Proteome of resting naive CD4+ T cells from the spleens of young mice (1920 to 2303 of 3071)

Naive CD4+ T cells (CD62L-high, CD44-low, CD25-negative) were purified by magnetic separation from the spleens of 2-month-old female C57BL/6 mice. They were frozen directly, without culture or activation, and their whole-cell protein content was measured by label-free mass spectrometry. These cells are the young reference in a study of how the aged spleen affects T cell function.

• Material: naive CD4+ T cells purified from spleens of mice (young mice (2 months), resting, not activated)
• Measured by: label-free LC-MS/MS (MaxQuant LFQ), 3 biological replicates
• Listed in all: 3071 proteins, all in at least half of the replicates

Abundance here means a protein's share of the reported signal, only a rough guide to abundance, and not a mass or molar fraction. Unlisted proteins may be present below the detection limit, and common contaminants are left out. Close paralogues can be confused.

1920. Kdm2a Lysine-specific demethylase 2A; 21 ppm
1921. Rps27l Small ribosomal subunit protein eS27-like; 21 ppm
1922. Agap2 Arf-GAP with GTPase, ANK repeat and PH domain-containing protein 2; 21 ppm
1923. Tsfm Elongation factor Ts, mitochondrial; 21 ppm
1924. Zmpste24 CAAX prenyl protease 1 homolog; 21 ppm
1925. Rftn1 Raftlin; 21 ppm
1926. Slc25a13 Electrogenic aspartate/glutamate antiporter SLC25A13, mitochondrial; 21 ppm
1927. Lyz2 Lysozyme C-2; 21 ppm
1928. Dapl1 Death-associated protein-like 1; 21 ppm
1929. Ndufb3 NADH dehydrogenase [ubiquinone] 1 beta subcomplex subunit 3; 21 ppm
1930. Lyar Cell growth-regulating nucleolar protein; 21 ppm
1931. Fyn Tyrosine-protein kinase Fyn; 21 ppm
1932. Czib CXXC motif containing zinc binding protein; 21 ppm
1933. Cyria CYFIP-related Rac1 interactor A; 21 ppm
1934. Gmpr2 GMP reductase 2; 21 ppm
1935. Crnkl1 Crooked neck-like protein 1; 21 ppm
1936. Sdhc Succinate dehydrogenase cytochrome b560 subunit, mitochondrial; 21 ppm
1937. Ipcef1 Interactor protein for cytohesin exchange factors 1; 21 ppm
1938. Celf1 CUGBP Elav-like family member 1; 21 ppm
1939. Ykt6 Synaptobrevin homolog YKT6; 21 ppm
1940. Ptgr3 Prostaglandin reductase-3; 21 ppm
1941. Gnpnat1 Glucosamine 6-phosphate N-acetyltransferase; 21 ppm
1942. Chmp1a Charged multivesicular body protein 1a; 21 ppm
1943. Krr1 KRR1 small subunit processome component homolog; 21 ppm
1944. Igfbp2 Insulin-like growth factor-binding protein 2; 20 ppm
1945. Arpc1a Actin-related protein 2/3 complex subunit 1A; 20 ppm
1946. Ate1 Arginyl-tRNA--protein transferase 1; 20 ppm
1947. Gnl3 Guanine nucleotide-binding protein-like 3; 20 ppm
1948. Epb41l2 Band 4.1-like protein 2; 20 ppm
1949. Ppih Peptidyl-prolyl cis-trans isomerase H; 20 ppm
1950. Eps15l1 Epidermal growth factor receptor substrate 15-like 1; 20 ppm
1951. Ptp4a2 Protein tyrosine phosphatase type IVA 2; 20 ppm
1952. Decr1 2,4-dienoyl-CoA reductase [(3E)-enoyl-CoA-producing], mitochondrial; 20 ppm
1953. Ubqln2 Ubiquilin-2; 20 ppm
1954. Dap3 Small ribosomal subunit protein mS29; 20 ppm
1955. Rpp30 Ribonuclease P protein subunit p30; 20 ppm
1956. Picalm Phosphatidylinositol-binding clathrin assembly protein; 20 ppm
1957. Pwp1 Periodic tryptophan protein 1 homolog; 20 ppm
1958. Ccdc12 Coiled-coil domain-containing protein 12; 20 ppm
1959. Inpp4b Type II inositol 3,4-bisphosphate 4-phosphatase; 20 ppm
1960. Psmd10 26S proteasome non-ATPase regulatory subunit 10; 20 ppm
1961. Sec61b Protein transport protein Sec61 subunit beta; 20 ppm
1962. Ube2h Ubiquitin-conjugating enzyme E2 H; 20 ppm
1963. Cul1 Cullin-1; 20 ppm
1964. Cirbp Cold-inducible RNA-binding protein; 20 ppm
1965. Dpf2 Zinc finger protein ubi-d4; 20 ppm
1966. Parn Poly(A)-specific ribonuclease PARN; 20 ppm
1967. Trappc3 Trafficking protein particle complex subunit 3; 20 ppm
1968. Dcun1d1 DCN1-like protein 1; 20 ppm
1969. Tfg PB1 domain-containing protein OS; 20 ppm
1970. Thumpd3 tRNA (guanine(6)-N(2))-methyltransferase THUMP3; 20 ppm
1971. Sumo3 Small ubiquitin-related modifier 3; 19 ppm
1972. Plpbp Pyridoxal phosphate homeostasis protein; 19 ppm
1973. Alad Delta-aminolevulinic acid dehydratase; 19 ppm
1974. Ankfy1 Rabankyrin-5; 19 ppm
1975. Ociad1 OCIA domain-containing protein 1; 19 ppm
1976. S100a6 Protein S100-A6; 19 ppm, found in 2 of 3
1977. Ripk3 Receptor-interacting serine/threonine-protein kinase 3; 19 ppm
1978. Tex10 Testis-expressed protein 10; 19 ppm
1979. Cdkn1b Cyclin-dependent kinase inhibitor 1B; 19 ppm
1980. Rin3 Ras and Rab interactor 3; 19 ppm
1981. Cdc40 Pre-mRNA-processing factor 17; 19 ppm
1982. Cwc15 Spliceosome-associated protein CWC15 homolog; 19 ppm
1983. Mcmbp Mini-chromosome maintenance complex-binding protein; 19 ppm
1984. Exosc1 Exosome complex component CSL4; 19 ppm
1985. Ndrg3 Protein NDRG3; 19 ppm
1986. Blvrb Flavin reductase (NADPH); 19 ppm
1987. Mbd2 Methyl-CpG-binding domain protein 2; 19 ppm
1988. Vwa5a von Willebrand factor A domain-containing protein 5A; 19 ppm
1989. Eml2 Echinoderm microtubule-associated protein-like 2; 19 ppm
1990. Ccdc22 Coiled-coil domain-containing protein 22; 19 ppm
1991. Zranb2 Zinc finger Ran-binding domain-containing protein 2; 19 ppm
1992. Pzp Pregnancy zone protein; 19 ppm
1993. Stk17b Serine/threonine-protein kinase 17B; 19 ppm
1994. Sra1 Steroid receptor RNA activator 1; 19 ppm
1995. Arfip1 Arfaptin-1; 19 ppm
1996. Cr1l Complement component receptor 1-like protein; 19 ppm
1997. Ilk Scaffold protein ILK; 19 ppm
1998. Eif4ebp2 Eukaryotic translation initiation factor 4E-binding protein 2; 19 ppm
1999. Dynlt1 Dynein light chain Tctex-type 1; 18 ppm
2000. Nde1 Nuclear distribution protein nudE homolog 1; 18 ppm
2001. Ppie Peptidyl-prolyl cis-trans isomerase E; 18 ppm
2002. Rbbp5 Retinoblastoma-binding protein 5; 18 ppm
2003. Srsf9 Serine/arginine-rich splicing factor 9; 18 ppm
2004. Rprd2 Regulation of nuclear pre-mRNA domain-containing protein 2; 18 ppm
2005. Htt Huntingtin; 18 ppm
2006. Chmp2a Charged multivesicular body protein 2a; 18 ppm
2007. Ftsj3 pre-rRNA 2'-O-ribose RNA methyltransferase FTSJ3; 18 ppm
2008. Aarsd1 Alanyl-tRNA editing protein Aarsd1; 18 ppm
2009. Hmg20a High mobility group protein 20A; 18 ppm
2010. Arf6 ADP-ribosylation factor 6; 18 ppm
2011. Sqstm1 Sequestosome-1; 18 ppm
2012. Rassf5 Ras association domain-containing protein 5; 18 ppm
2013. Grcc10 Protein C10; 18 ppm
2014. Fxr1 RNA-binding protein FXR1; 18 ppm
2015. Kpna1 Importin subunit alpha-5; 18 ppm
2016. Armc1 Armadillo repeat-containing protein 1; 18 ppm
2017. Cd48 CD48 antigen; 18 ppm
2018. Irf2bp2 Interferon regulatory factor 2-binding protein 2; 18 ppm, found in 2 of 3
2019. Thoc6 THO complex subunit 6 homolog; 18 ppm
2020. Lipa Lysosomal acid lipase/cholesteryl ester hydrolase; 18 ppm
2021. Rgs14 Regulator of G-protein signaling 14; 18 ppm
2022. Igbp1 Immunoglobulin-binding protein 1; 18 ppm
2023. Pum2 Pumilio homolog 2; 18 ppm
2024. Ifi203 Interferon-activable protein 203; 18 ppm
2025. Nubp2 Cytosolic Fe-S cluster assembly factor NUBP2; 18 ppm
2026. Akap13 A-kinase anchor protein 13; 18 ppm
2027. Rap1a Ras-related protein Rap-1A; 18 ppm
2028. Morf4l1 Mortality factor 4-like protein 1; 18 ppm
2029. Hmgcl Hydroxymethylglutaryl-CoA lyase, mitochondrial; 18 ppm
2030. Eppk1 Epiplakin; 18 ppm, found in 2 of 3
2031. Cmpk2 UMP-CMP kinase 2, mitochondrial; 18 ppm
2032. Slc28a2 Sodium/nucleoside cotransporter 2; 18 ppm
2033. Mavs Mitochondrial antiviral-signaling protein; 18 ppm
2034. Ctsz Cathepsin Z; 18 ppm
2035. Pstpip1 Proline-serine-threonine phosphatase-interacting protein 1; 17 ppm
2036. Ak3 GTP:AMP phosphotransferase AK3, mitochondrial; 17 ppm
2037. Smpd4 Sphingomyelin phosphodiesterase 4; 17 ppm
2038. Mvp Major vault protein; 17 ppm
2039. Mettl1 tRNA (guanine-N(7)-)-methyltransferase; 17 ppm
2040. Casp3 Caspase-3; 17 ppm
2041. Xpo7 Exportin-7; 17 ppm
2042. Gimap3 GTPase IMAP family member 3; 17 ppm
2043. Cox6a1 Cytochrome c oxidase subunit 6A1, mitochondrial; 17 ppm
2044. Pgrmc1 Membrane-associated progesterone receptor component 1; 17 ppm
2045. Epb41 Protein 4.1; 17 ppm
2046. Clec2d C-type lectin domain family 2 member D; 17 ppm
2047. Pck2 Phosphoenolpyruvate carboxykinase [GTP], mitochondrial; 17 ppm
2048. Hsd17b8 (3R)-3-hydroxyacyl-CoA dehydrogenase; 17 ppm
2049. Csde1 Cold shock domain-containing protein E1; 17 ppm
2050. Sipa1 Signal-induced proliferation-associated protein 1; 17 ppm
2051. Atp1b1 Sodium/potassium-transporting ATPase subunit beta-1; 17 ppm
2052. Dpm3 Dolichol-phosphate mannosyltransferase subunit 3; 17 ppm
2053. Rpia Ribose-5-phosphate isomerase; 17 ppm
2054. Copg2 Coatomer subunit gamma-2; 17 ppm
2055. Myd88 Myeloid differentiation primary response protein MyD88; 17 ppm
2056. Acsl5 Long-chain-fatty-acid--CoA ligase 5; 17 ppm
2057. Mbd3 Methyl-CpG-binding domain protein 3; 17 ppm
2058. Ndufb5 NADH dehydrogenase [ubiquinone] 1 beta subcomplex subunit 5, mitochondrial; 17 ppm
2059. Mapk3 Mitogen-activated protein kinase 3; 17 ppm
2060. Pmpcb Mitochondrial-processing peptidase subunit beta; 17 ppm
2061. Dhx38 DEAH (Asp-Glu-Ala-His) box polypeptide 38 OS; 17 ppm
2062. Nemf Ribosome quality control complex subunit NEMF; 17 ppm
2063. Ppp4r3a Serine/threonine-protein phosphatase 4 regulatory subunit 3A; 17 ppm
2064. Rbm6 RNA-binding motif protein 6 OS; 17 ppm
2065. Lrba Lipopolysaccharide-responsive and beige-like anchor protein; 17 ppm, found in 2 of 3
2066. Hsd17b11 Estradiol 17-beta-dehydrogenase 11; 17 ppm
2067. Ap3d1 AP-3 complex subunit delta-1; 17 ppm
2068. Eif2b4 Translation initiation factor eIF2B subunit delta; 17 ppm
2069. Dennd2d DENN domain-containing protein 2D; 17 ppm
2070. Poldip2 Polymerase delta-interacting protein 2; 17 ppm
2071. Ddx52 Probable ATP-dependent RNA helicase DDX52; 17 ppm
2072. Osgep tRNA N6-adenosine threonylcarbamoyltransferase; 16 ppm
2073. Cops6 COP9 signalosome complex subunit 6; 16 ppm
2074. Denr Density-regulated protein; 16 ppm
2075. Commd3 COMM domain-containing protein 3; 16 ppm
2076. Ufl1 E3 UFM1-protein ligase 1; 16 ppm
2077. Rbm26 RNA-binding protein 26; 16 ppm
2078. Imp4 U3 small nucleolar ribonucleoprotein protein IMP4; 16 ppm, found in 2 of 3
2079. Mical1 [F-actin]-monooxygenase MICAL1; 16 ppm
2080. Ccdc124 Coiled-coil domain-containing protein 124; 16 ppm
2081. Sms Spermine synthase; 16 ppm
2082. Sirt7 NAD-dependent protein deacetylase sirtuin-7; 16 ppm
2083. Lage3 EKC/KEOPS complex subunit Lage3; 16 ppm
2084. Suz12 Polycomb protein Suz12; 16 ppm
2085. Gorasp2 Golgi reassembly-stacking protein 2; 16 ppm
2086. Dimt1 Dimethyladenosine transferase; 16 ppm
2087. Nt5dc1 5'-nucleotidase domain-containing protein 1; 16 ppm
2088. Rtf1 RNA polymerase-associated protein RTF1 homolog; 16 ppm
2089. Myo18a Unconventional myosin-XVIIIa; 16 ppm
2090. Igha Immunoglobulin heavy constant alpha OS; 16 ppm
2091. Tspo Translocator protein; 16 ppm, found in 2 of 3
2092. Akr1c13 Aldo-keto reductase family 1 member C13; 16 ppm
2093. Kif2a Kinesin-like protein KIF2A; 16 ppm
2094. Igf2 Insulin-like growth factor 2; 16 ppm, found in 2 of 3
2095. Uap1l1 UDP-N-acetylhexosamine pyrophosphorylase-like protein 1; 16 ppm
2096. Nip7 60S ribosome subunit biogenesis protein NIP7 homolog; 16 ppm
2097. Itpr3 Inositol 1,4,5-trisphosphate-gated calcium channel ITPR3; 16 ppm
2098. Elf1 ETS-related transcription factor Elf-1; 16 ppm
2099. Gfpt1 Glutamine--fructose-6-phosphate aminotransferase [isomerizing] 1; 15 ppm
2100. Tradd Tumor necrosis factor receptor type 1-associated DEATH domain protein; 15 ppm
2101. Cnot9 CCR4-NOT transcription complex subunit 9; 15 ppm
2102. Memo1 Protein MEMO1; 15 ppm
2103. Reep5 Receptor expression-enhancing protein 5; 15 ppm
2104. Cops8 COP9 signalosome complex subunit 8; 15 ppm
2105. Utp14a U3 small nucleolar RNA-associated protein 14 homolog A; 15 ppm
2106. Pdlim4 PDZ and LIM domain protein 4; 15 ppm
2107. Ubxn1 UBX domain-containing protein 1; 15 ppm, found in 2 of 3
2108. Fam50a Protein FAM50A; 15 ppm
2109. Bri3bp BRI3-binding protein; 15 ppm
2110. Fam114a2 Protein FAM114A2; 15 ppm
2111. Appl1 DCC-interacting protein 13-alpha; 15 ppm
2112. Cds2 Phosphatidate cytidylyltransferase 2; 15 ppm
2113. Elac2 Zinc phosphodiesterase ELAC protein 2; 15 ppm, found in 2 of 3
2114. Csnk1a1 Casein kinase I isoform alpha; 15 ppm
2115. Ufm1 Ubiquitin-fold modifier 1; 15 ppm
2116. Kri1 Protein KRI1 homolog; 15 ppm
2117. Foxo1 Forkhead box protein O1; 15 ppm
2118. Ap1g2 AP-1 complex subunit gamma-like 2; 15 ppm
2119. Wdr33 pre-mRNA 3' end processing protein WDR33; 15 ppm
2120. Sar1a Small COPII coat GTPase SAR1A; 15 ppm
2121. Fam162a Protein FAM162A; 15 ppm
2122. Ncbp3 Nuclear cap-binding protein subunit 3; 15 ppm
2123. Bccip BRCA2 and CDKN1A-interacting protein; 15 ppm
2124. Nipsnap3b Protein NipSnap homolog 3B; 15 ppm
2125. Strbp Spermatid perinuclear RNA-binding protein; 15 ppm
2126. Parvg Gamma-parvin; 15 ppm
2127. Mrps23 Small ribosomal subunit protein mS23; 15 ppm
2128. Ist1 IST1 homolog; 15 ppm
2129. Mrpl10 Large ribosomal subunit protein uL10m; 15 ppm
2130. Dtx3l E3 ubiquitin-protein ligase DTX3L; 15 ppm
2131. Map2k2 Dual specificity mitogen-activated protein kinase kinase 2; 15 ppm
2132. Nle1 Notchless protein homolog 1; 15 ppm
2133. Efl1 Elongation factor-like GTPase 1; 15 ppm
2134. Atp6v1h V-type proton ATPase subunit H; 15 ppm
2135. Synj2bp Synaptojanin-2-binding protein; 15 ppm
2136. Nol11 Nucleolar protein 11; 15 ppm
2137. Nceh1 Neutral cholesterol ester hydrolase 1; 15 ppm
2138. Polr2j DNA-directed RNA polymerase II subunit RPB11; 15 ppm
2139. Vta1 Vacuolar protein sorting-associated protein VTA1 homolog; 15 ppm
2140. Qrich1 Transcriptional regulator QRICH1; 15 ppm
2141. Lamtor1 Ragulator complex protein LAMTOR1; 15 ppm
2142. Hexim1 Protein HEXIM1; 15 ppm
2143. Akt2 RAC-beta serine/threonine-protein kinase; 15 ppm
2144. Rab5a Ras-related protein Rab-5A; 15 ppm
2145. Cops7b COP9 signalosome complex subunit 7b; 15 ppm
2146. Prkag1 5'-AMP-activated protein kinase subunit gamma-1; 15 ppm
2147. Ubxn7 UBX domain-containing protein 7; 15 ppm
2148. Mydgf Myeloid-derived growth factor; 15 ppm
2149. Stt3b Dolichyl-diphosphooligosaccharide--protein glycosyltransferase subunit STT3B; 15 ppm
2150. Commd2 COMM domain-containing protein 2; 15 ppm
2151. Gvin1 Interferon-induced very large GTPase 1; 15 ppm
2152. Cuta Protein CutA; 15 ppm
2153. Trmt61a tRNA (adenine(58)-N(1))-methyltransferase catalytic subunit TRMT61A; 14 ppm
2154. Timm8b Mitochondrial import inner membrane translocase subunit Tim8 B; 14 ppm
2155. Adgre5 Adhesion G protein-coupled receptor E5; 14 ppm
2156. Scaf8 SR-related and CTD-associated factor 8; 14 ppm
2157. Lamtor5 Ragulator complex protein LAMTOR5; 14 ppm
2158. Wdr75 WD repeat-containing protein 75; 14 ppm
2159. Ccr7 C-C chemokine receptor type 7; 14 ppm
2160. Galm Galactose mutarotase; 14 ppm
2161. Ppp6r3 Serine/threonine-protein phosphatase 6 regulatory subunit 3; 14 ppm
2162. Zcchc8 Zinc finger CCHC domain-containing protein 8; 14 ppm
2163. Max Protein max; 14 ppm
2164. Foxk1 Forkhead box protein K1; 14 ppm
2165. Vamp3 Vesicle-associated membrane protein 3; 14 ppm
2166. Arhgef18 Rho guanine nucleotide exchange factor 18; 14 ppm
2167. Lactb Serine beta-lactamase-like protein LACTB, mitochondrial; 14 ppm
2168. Tbcb Tubulin-folding cofactor B; 14 ppm
2169. Eif2b5 Translation initiation factor eIF2B subunit epsilon; 14 ppm
2170. Ssr3 Translocon-associated protein subunit gamma; 14 ppm
2171. Isy1 Pre-mRNA-splicing factor ISY1 homolog; 14 ppm
2172. Ero1a ERO1-like protein alpha; 14 ppm
2173. Ube3a Ubiquitin-protein ligase E3A; 14 ppm
2174. Dgkz Diacylglycerol kinase zeta; 14 ppm
2175. Tmem14c Transmembrane protein 14C; 14 ppm
2176. Psmf1 Proteasome inhibitor PI31 subunit; 14 ppm
2177. Ccdc25 Coiled-coil domain-containing protein 25; 14 ppm
2178. Dpp4 Dipeptidyl peptidase 4; 14 ppm
2179. Fmr1 Fragile X messenger ribonucleoprotein 1; 14 ppm
2180. Ppp4r2 Serine/threonine-protein phosphatase 4 regulatory subunit 2; 14 ppm
2181. Ppan Suppressor of SWI4 1 homolog; 14 ppm
2182. Vac14 Protein VAC14 homolog; 14 ppm
2183. Npepl1 Probable aminopeptidase NPEPL1; 14 ppm
2184. Aga N(4)-(beta-N-acetylglucosaminyl)-L-asparaginase; 14 ppm, found in 2 of 3
2185. Gatd1 Glutamine amidotransferase-like class 1 domain-containing protein 1; 14 ppm
2186. Polr2g DNA-directed RNA polymerase II subunit RPB7; 14 ppm
2187. Dnaja3 DnaJ homolog subfamily A member 3, mitochondrial; 14 ppm
2188. Atg3 Ubiquitin-like-conjugating enzyme ATG3; 14 ppm
2189. Elp3 Elongator complex protein 3; 14 ppm
2190. Dnajc5 DnaJ homolog subfamily C member 5; 14 ppm
2191. Nubp1 Cytosolic Fe-S cluster assembly factor NUBP1; 14 ppm
2192. Nup43 Nucleoporin Nup43; 14 ppm
2193. Pin1 Peptidyl-prolyl cis-trans isomerase NIMA-interacting 1; 14 ppm
2194. Map1s Microtubule-associated protein 1S; 14 ppm
2195. F13a1 Coagulation factor XIII A chain; 14 ppm
2196. Kras GTPase KRas; 14 ppm
2197. Ddrgk1 DDRGK domain-containing protein 1; 13 ppm
2198. Acp5 Tartrate-resistant acid phosphatase type 5; 13 ppm
2199. Tmed5 Transmembrane emp24 domain-containing protein 5; 13 ppm
2200. Man2c1 Alpha-mannosidase 2C1; 13 ppm
2201. Tprkb EKC/KEOPS complex subunit Tprkb; 13 ppm
2202. Cltb Clathrin light chain B; 13 ppm
2203. Rcl1 RNA 3'-terminal phosphate cyclase-like protein; 13 ppm
2204. Sell L-selectin; 13 ppm
2205. Bcap29 B-cell receptor-associated protein 29; 13 ppm, found in 2 of 3
2206. Edc3 Enhancer of mRNA-decapping protein 3; 13 ppm
2207. Ugp2 UTP--glucose-1-phosphate uridylyltransferase; 13 ppm
2208. Polr2d DNA-directed RNA polymerase II subunit RPB4; 13 ppm
2209. Fkbp8 Peptidyl-prolyl cis-trans isomerase FKBP8; 13 ppm, found in 2 of 3
2210. Nudt3 Diphosphoinositol polyphosphate phosphohydrolase 1; 13 ppm
2211. Leo1 RNA polymerase-associated protein LEO1; 13 ppm
2212. Cnpy2 Protein canopy homolog 2; 13 ppm
2213. Parp9 Protein mono-ADP-ribosyltransferase PARP9; 13 ppm
2214. Herc4 Probable E3 ubiquitin-protein ligase HERC4; 13 ppm
2215. Dcaf8 DDB1- and CUL4-associated factor 8; 13 ppm
2216. Ubr5 E3 ubiquitin-protein ligase UBR5; 13 ppm
2217. Zpr1 Zinc finger protein ZPR1; 13 ppm
2218. Sp1 Transcription factor Sp1; 13 ppm
2219. Glipr2 Golgi-associated plant pathogenesis-related protein 1; 13 ppm
2220. Gstt2 Glutathione S-transferase theta-2; 13 ppm
2221. Timm17b Mitochondrial import inner membrane translocase subunit Tim17-B; 13 ppm
2222. Cd44 CD44 antigen; 13 ppm
2223. Emb Embigin; 13 ppm
2224. Ppp3r1 Calcineurin subunit B type 1; 13 ppm
2225. Mtx2 Metaxin-2; 13 ppm
2226. Ctdp1 RNA polymerase II subunit A C-terminal domain phosphatase; 13 ppm
2227. Hddc2 5'-deoxynucleotidase HDDC2; 13 ppm
2228. Suox Sulfite oxidase, mitochondrial; 13 ppm
2229. Lamtor3 Ragulator complex protein LAMTOR3; 13 ppm
2230. Rbm4 RNA-binding protein 4; 13 ppm
2231. Mapkapk2 MAP kinase-activated protein kinase 2; 13 ppm
2232. Nfyc Nuclear transcription factor Y subunit gamma; 13 ppm
2233. Thoc1 THO complex subunit 1; 13 ppm
2234. Zc3h11a Zinc finger CCCH domain-containing protein 11A; 13 ppm
2235. Pcyt2 Ethanolamine-phosphate cytidylyltransferase; 13 ppm
2236. RO60 RNA-binding protein Ro60; 13 ppm
2237. Ppt1 Palmitoyl-protein thioesterase 1; 13 ppm
2238. Rrm1 Ribonucleoside-diphosphate reductase large subunit; 13 ppm
2239. Cwc27 Spliceosome-associated protein CWC27 homolog; 13 ppm
2240. Prkar2a cAMP-dependent protein kinase type II-alpha regulatory subunit; 13 ppm
2241. Hint2 Adenosine 5'-monophosphoramidase HINT2; 13 ppm
2242. Srpra Signal recognition particle receptor subunit alpha; 13 ppm, found in 2 of 3
2243. Pacsin2 Protein kinase C and casein kinase substrate in neurons protein 2; 13 ppm
2244. Ggps1 Geranylgeranyl pyrophosphate synthase; 13 ppm
2245. Pus1 Pseudouridylate synthase 1 homolog; 13 ppm
2246. Birc6 Dual E2 ubiquitin-conjugating enzyme/E3 ubiquitin-protein ligase BIRC6; 13 ppm
2247. Trp53rka Protein kinase domain-containing protein OS; 13 ppm
2248. Dhcr7 7-dehydrocholesterol reductase; 13 ppm
2249. Ikbkg NF-kappa-B essential modulator; 13 ppm
2250. Polr1c DNA-directed RNA polymerases I and III subunit RPAC1; 13 ppm, found in 2 of 3
2251. Skic3 Superkiller complex protein 3; 13 ppm, found in 2 of 3
2252. Actr1b Beta-centractin; 13 ppm
2253. Stxbp2 Syntaxin-binding protein 2; 13 ppm
2254. Rab5b Ras-related protein Rab-5B; 13 ppm
2255. Exosc3 Exosome complex component RRP40; 13 ppm
2256. Inpp5b Type II inositol 1,4,5-trisphosphate 5-phosphatase; 13 ppm
2257. Virma Protein virilizer homolog; 13 ppm
2258. Rala Ras-related protein Ral-A; 13 ppm
2259. Vps36 Vacuolar protein-sorting-associated protein 36; 13 ppm
2260. Ccs Copper chaperone for superoxide dismutase; 12 ppm, found in 2 of 3
2261. Acadsb Short/branched chain specific acyl-CoA dehydrogenase, mitochondrial; 12 ppm
2262. Imp3 U3 small nucleolar ribonucleoprotein protein IMP3; 12 ppm
2263. Prcc Papillary Renal Cell carcinoma (Translocation-associated) OS; 12 ppm
2264. Preb Guanine nucleotide-exchange factor SEC12; 12 ppm
2265. Selenof Selenoprotein F; 12 ppm
2266. Ufd1 Ubiquitin recognition factor in ER-associated degradation protein 1; 12 ppm
2267. Fam136a Protein FAM136A; 12 ppm
2268. Nup37 Nucleoporin Nup37; 12 ppm
2269. Nudcd2 NudC domain-containing protein 2; 12 ppm
2270. Lancl1 Glutathione S-transferase LANCL1; 12 ppm
2271. Phf2 Lysine-specific demethylase PHF2; 12 ppm, found in 2 of 3
2272. Ythdf3 YTH domain-containing family protein 3; 12 ppm
2273. Txn2 Thioredoxin, mitochondrial; 12 ppm
2274. Nol7 U3 small nucleolar RNA-associated protein NOL7; 12 ppm
2275. Traf3ip3 TRAF3-interacting JNK-activating modulator; 12 ppm
2276. Mark2 Serine/threonine-protein kinase MARK2; 12 ppm, found in 2 of 3
2277. Nipbl Nipped-B-like protein; 12 ppm
2278. Micos13 MICOS complex subunit MIC13; 12 ppm
2279. Papola Poly(A) polymerase alpha; 12 ppm
2280. Ltf Lactotransferrin; 12 ppm, found in 2 of 3
2281. Mrrf Ribosome-recycling factor, mitochondrial; 12 ppm
2282. Kdm1a Lysine-specific histone demethylase 1A; 12 ppm
2283. Entpd5 Ectonucleoside triphosphate diphosphohydrolase 5; 12 ppm
2284. Mix23 Protein MIX23; 12 ppm
2285. Utp4 U3 small nucleolar RNA-associated protein 4 homolog; 12 ppm
2286. Ppp1r18 Phostensin; 12 ppm, found in 2 of 3
2287. Arrb1 Beta-arrestin-1; 12 ppm
2288. Ppp4c Serine/threonine-protein phosphatase 4 catalytic subunit; 12 ppm
2289. Dck Deoxycytidine kinase; 12 ppm
2290. Pus7 Pseudouridylate synthase 7 homolog; 12 ppm
2291. Necap2 Adaptin ear-binding coat-associated protein 2; 12 ppm
2292. Cdk9 Cyclin-dependent kinase 9; 12 ppm
2293. Commd9 COMM domain-containing protein 9; 12 ppm
2294. Dhx36 ATP-dependent DNA/RNA helicase DHX36; 12 ppm
2295. Riox1 Ribosomal oxygenase 1; 12 ppm
2296. Elp1 Elongator complex protein 1; 12 ppm, found in 2 of 3
2297. Rock1 Rho-associated protein kinase 1; 12 ppm
2298. Ints9 Integrator complex subunit 9; 12 ppm
2299. Xirp2 Xin actin-binding repeat-containing protein 2; 12 ppm
2300. Mrpl39 Large ribosomal subunit protein mL39; 12 ppm
2301. Ngly1 Peptide-N(4)-(N-acetyl-beta-glucosaminyl)asparagine amidase; 12 ppm
2302. Mov10 Putative helicase MOV-10; 12 ppm
2303. Hagh Hydroxyacylglutathione hydrolase, mitochondrial; 12 ppm